**DUF469 domain-containing protein (PA14_24700), Pseudomonas aeruginosa**

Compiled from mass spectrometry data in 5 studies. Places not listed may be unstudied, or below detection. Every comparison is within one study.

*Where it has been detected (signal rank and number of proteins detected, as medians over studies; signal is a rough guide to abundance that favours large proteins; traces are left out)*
• cultured cells — #1200 of 2600 (4 studies, 980 to 1700)

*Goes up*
• 3 h vs 1 h of growth — Pseudomonas aeruginosa PA14 liquid cultures — 2-fold (n=4)

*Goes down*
• 10 h vs 1 h of growth — Pseudomonas aeruginosa PA14 liquid cultures — 2.2-fold (n=4)